**A-type ATP synthase subunit A (atpA), Haloferax volcanii**

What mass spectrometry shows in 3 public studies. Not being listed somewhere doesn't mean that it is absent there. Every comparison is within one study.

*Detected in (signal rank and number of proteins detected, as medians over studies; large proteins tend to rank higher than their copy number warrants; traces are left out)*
cultured cells	rank 50 of 2100 (2 studies, 27 to 73)

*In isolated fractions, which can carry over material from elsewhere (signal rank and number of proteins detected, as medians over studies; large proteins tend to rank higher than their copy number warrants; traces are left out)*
cultured cells, soluble fraction	rank 24 of 2200 (1 study)
cultured cells, membranes	rank 67 of 2200 (1 study)